Cer 18:0;O3/20:0

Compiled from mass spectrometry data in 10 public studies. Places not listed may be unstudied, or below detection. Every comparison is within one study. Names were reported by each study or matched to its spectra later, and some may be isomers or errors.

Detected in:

ear skin (Mus musculus) [2 studies]
bone (Homo sapiens) [1 study]
MIA PaCa-2 cells (Homo sapiens) [1 study]
feces (Mus musculus) [1 study]
kidney (Mus musculus) [1 study]
small intestine (Mus musculus) [1 study]
epididymal adipose tissue (Mus musculus) [1 study]
heart (Mus musculus) [1 study]
liver (Mus musculus) [1 study]
liver tumor (Mus musculus) [1 study]
bone marrow-derived macrophages (Mus musculus) [1 study]

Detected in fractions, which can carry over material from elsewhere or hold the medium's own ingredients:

heart, mitochondria (Mus musculus) [1 study]

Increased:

adipose tissue of wild-caught male Mozambique tilapia from Loskop Dam; pansteatitis vs healthy, in males: 73-fold (n=9)
plasma of female mice with experimental autoimmune encephalomyelitis; lauric acid-rich diet vs normal chow, both with vehicle: 2.4-fold (n=9)
ear skin of mice at 8 weeks of age; Spade vs wild type at 8 weeks: 2-fold (n=4)
ear skin of mice at 10 weeks of age; Spade vs wild type at 10 weeks: 4.6-fold (n=3)

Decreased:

bone marrow-derived macrophages from mice; LPS plus IFNγ vs untreated: 2.8-fold (n=4)